Competition of a tubulin-binding photo-affinity probe by paclitaxel in human HL-60 cells

HL-60 acute myeloid leukaemia cells were pre-treated with paclitaxel, a microtubule-stabilising drug that binds beta-tubulin, before adding a photo-affinity probe derived from a differentiation-inducing compound, and compared with cells given the probe alone. Probe-crosslinked proteins were tagged with biotin by click chemistry and pulled down on NeutrAvidin beads. Reduced capture in the presence of paclitaxel points to binding sites shared or allosterically linked with the taxane site.

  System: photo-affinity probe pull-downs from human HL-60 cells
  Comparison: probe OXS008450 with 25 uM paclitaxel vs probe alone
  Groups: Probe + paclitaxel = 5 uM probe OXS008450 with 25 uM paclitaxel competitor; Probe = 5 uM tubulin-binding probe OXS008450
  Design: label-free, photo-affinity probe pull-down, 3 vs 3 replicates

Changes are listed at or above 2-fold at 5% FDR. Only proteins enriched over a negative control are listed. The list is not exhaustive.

Of 233 proteins compared, none was higher and 6 lower in “Probe + paclitaxel” than in “Probe”.

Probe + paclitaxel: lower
  SRPRB – Signal recognition particle receptor subunit beta: 2.3x, 3/3 agree
  TOMM22 – Mitochondrial import receptor subunit TOM22 homolog: 2.2x, 3/3 agree
  HMGCS1 – Hydroxymethylglutaryl-CoA synthase, cytoplasmic: 2.1x, 3/3 agree
  TUBB4B/TUBB4A – Tubulin beta-4B chain: 2.1x, 2/2 agree
  CPT1A – Carnitine O-palmitoyltransferase 1, liver isoform: 2x, 3/3 agree
  TUBB/TUBB2B/TUBB2A – Tubulin beta chain: 2x, 3/3 agree

Several beta-tubulin isoforms are captured less after paclitaxel pre-treatment. Non-tubulin proteins such as SRPRB, TOMM22, HMGCS1 and CPT1A also fall, which may reflect reduced overall probe labelling at this high paclitaxel dose rather than direct competition.